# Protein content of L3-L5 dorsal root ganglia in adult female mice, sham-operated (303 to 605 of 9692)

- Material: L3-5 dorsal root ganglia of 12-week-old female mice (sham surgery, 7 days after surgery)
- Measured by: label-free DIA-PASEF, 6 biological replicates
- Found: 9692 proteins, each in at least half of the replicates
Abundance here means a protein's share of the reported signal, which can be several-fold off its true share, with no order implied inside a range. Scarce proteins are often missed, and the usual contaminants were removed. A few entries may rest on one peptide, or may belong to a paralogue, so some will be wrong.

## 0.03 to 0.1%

- Acaa2
- Acly
- Actg2
- Actn4
- Actr1a/Actr1b
- Adk
- Ahcyl1/Ahcyl2
- Ahsg
- Akr1b1
- Aldoc
- Anp32a/Anp32b
- Apod
- Apoe
- Arf5
- Arl8a/Arl8b
- Atp1a2
- Atp2a1/Atp2a2
- Atp2a2
- Atp5f1e
- Atp5mf
- Atp6v1a
- Atp6v1b1/Atp6v1b2
- Atp6v1e1
- Basp1
- Bcam
- Bsg
- Ca2
- Ca3
- Cad
- Cadm4
- Camk2b/Camk2d/Camk2g
- Camk2d
- Cap1
- Capns1
- Caprin1
- Cat
- Cct2
- Cct3
- Cct4
- Cct5
- Cct7
- Cct8
- Cdc42
- Cend1
- Cfl2
- Cisd1
- Ckm
- Ckmt1
- Col12a1
- Col15a1
- Col28a1
- Col4a1
- Col4a3
- Cox5a
- Cpne6
- Crip2
- Csrp1
- Ctsl
- Cyb5b
- Dars1
- Dbi
- Ddah1
- Ddah2
- Ddost
- Ddt
- Ddx17/Ddx5
- Dhx9
- Dlst
- Dnm1/Dnm3
- Dync1i2
- Ehd2
- Eif1a/Eif1ax
- Eif2s1
- Eif3c
- Eif4a1/Eif4a2
- Eif4a2
- Endod1
- Entpd2
- Epb41l3
- Esd
- Esyt1
- Etfa
- Etfb
- Ewsr1
- Fabp5
- Fasn
- Fbxo2
- Fdps
- Fga
- Fgg
- Fh
- Fkbp2
- Fkbp3
- Fkbp4
- Flna
- Fmr1/Fxr1/Fxr2
- Fth1
- Ftl1
- G3bp2
- Gdi2
- Glul
- Gna11/Gna14/Gnaq
- Gnai2
- Gpd1
- Gstm1/Gstm2/Gstm4/…
- H2az1/H2az2
- Hadh
- Hbb-y
- Hmgcs1
- Hmgcs2
- Hnrnpab
- Hnrnpl
- Hnrnpm
- Hpx
- Hspa12a
- Hspa4
- Hspa9
- Hspe1
- Iars1
- Idh1
- Ilk
- Itga6
- Itih5
- Kars1
- Katnal2
- Kiaa0513
- Kif5a/Kif5b/Kif5c
- Kif5b
- Kpnb1
- Lama4
- Lamp1
- Lars1
- Lgmn
- Lmnb1
- Macf1
- Macroh2a2
- Mag
- Maoa
- Map1a
- Map3k19
- Map4
- Mapk1/Mapk3
- Mapk3
- Mcpt4
- Mif
- Msn
- Myef2
- Myh1/Myh3/Myh4/…
- Myh10/Myh9
- Myh11/Myh9
- Myh4
- Myh9
- Myl1
- Myl12b/Myl9
- Myl6
- Nap1l1/Nap1l4
- Ncam1
- Ncl
- Ndufa12
- Ndufa13
- Ndufa4
- Ndufa8
- Ndufab1
- Ndufb3
- Ndufs1
- Nid2
- Nme2
- Nono
- Npm1
- Nsf
- Oat
- Ogdh
- Oxct1
- Pa2g4
- Pabpc1
- Pacs1
- Pcbp3
- Pdia4
- Pdia6
- Pfkl/Pfkp
- Pfkm
- Pfkp
- Pfn1
- Pgrmc1
- Phb1
- Phb2
- Phgdh
- Plp1
- Ppib
- Prdx3
- Prdx5
- Prdx6
- Prkcsh
- Prxl2a
- Psma1
- Psma5
- Psma7
- Psmb4
- Psmb5
- Psmb6
- Psmb8
- Ptges3
- Purb
- Rab10
- Rab14
- Rab1b
- Rab2a
- Rab5c
- Rab7a
- Rac1/Rac2/Rac3
- Rap1gds1
- Rars1
- Ribc2
- Rpl13a
- Rpl15
- Rpl18a
- Rpl24
- Rpl29
- Rpl30
- Rpl34
- Rpl35
- Rpl35a
- Rpl36
- Rpl36a
- Rpl37a
- Rpn1
- Rpn2
- Rps12
- Rps15
- Rps21
- Rps24
- Rps27/Rps27l
- Rps29
- Rps5
- Rps6
- Rpsa
- Rtcb
- Rtn3
- Rtn4
- S100a10
- Sars1
- Sbspon
- Sdha
- Sdhb
- Sec22b
- Septin11/Septin6/Septin8
- Septin2
- Septin7
- Serpina1a/Serpina1b/Serpina1c/…
- Serpina1b/Serpina1d/Serpina1e
- Serpina1d
- Serpina3k
- Sfpq
- Sfxn3
- Sh3bgrl3
- Slc16a1
- Slc25a1
- Slc25a12
- Snrpd2
- Sri
- Srrm1
- Srsf1
- St13
- Stip1
- Stmn1/Stmn2
- Stmn2
- Stxbp1
- Sucla2
- Suclg1
- Sumo2/Sumo3
- Syncrip
- Tardbp
- Tcp1
- Tecr
- Tln1
- Tmed10
- Tmed2
- Tmed9
- Tnnc2
- Tnni2
- Tomm34
- Tpm1/Tpm2/Tpm3
- Tpm3
- Tpt1
- Ttr
- Tufm
- Ube2n
- Ube2v1/Ube2v2
- Unc45a
- Uqcrc1
- Uqcrfs1
- Usp5
- Vapb
- Vars1
- Vat1
- Vat1l
- Vcl
- Vcpip1
- Vdac3
- Vwa5a
- Wdr83
- Ybx1
- Ywhaq